Drosophila melanogaster ND-20 (Probable NADH dehydrogenase [ubiquinone] iron-sulfur protein 7, mitochondrial)

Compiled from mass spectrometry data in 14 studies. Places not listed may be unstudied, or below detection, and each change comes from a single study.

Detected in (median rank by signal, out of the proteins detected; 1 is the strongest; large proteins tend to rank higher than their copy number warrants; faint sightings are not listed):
* whole body; no. 180 of 4300 (2 studies, 92 to 270)
* flight muscle; no. 320 of 2200 (1 study)
* head; no. 900 of 5300 (3 studies, 420 to 1000)
* female reproductive tract; no. 530 of 1700 (1 study)
* larva; no. 960 of 5100 (2 studies, 710 to 1200)
* prepupa; no. 1200 of 6900 (1 study)
* midgut; no. 660 of 1900 (2 studies, 630 to 690)
* male accessory gland; no. 790 of 1500 (1 study)
* testis; no. 3600 of 5700 (1 study)

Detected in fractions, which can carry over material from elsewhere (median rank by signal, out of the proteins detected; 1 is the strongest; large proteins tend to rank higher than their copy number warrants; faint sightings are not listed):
* brain, mitochondria; no. 540 of 2000 (1 study)
* L2-4 cells, final pellet; no. 770 of 3300 (1 study)
* L2-4 cells, membranes; no. 1100 of 3900 (1 study)

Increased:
* germ-free vs conventionally reared [whole Drosophila melanogaster flies]: 1.7x (n=3)

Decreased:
* POLγ exonuclease-deficient mtDNA mutator vs tamas wild-type control [fat body of third instar Drosophila melanogaster larvae]: 1.9x (n=4)
* salm knockdown vs wild type [indirect flight muscles of adult Drosophila melanogaster]: 4.8x (n=2)
* POLγ exonuclease-deficient mtDNA mutator vs tamas wild-type control [whole third instar Drosophila melanogaster larvae]: 2.6x (n=4)
* 0 h RPF vs -4 h RPF [midguts of w1118 Drosophila melanogaster animals]: 1.5x (n=4)

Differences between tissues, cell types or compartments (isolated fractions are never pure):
* jump muscle vs flight muscle [Drosophila melanogaster]: 21x lower (n=2)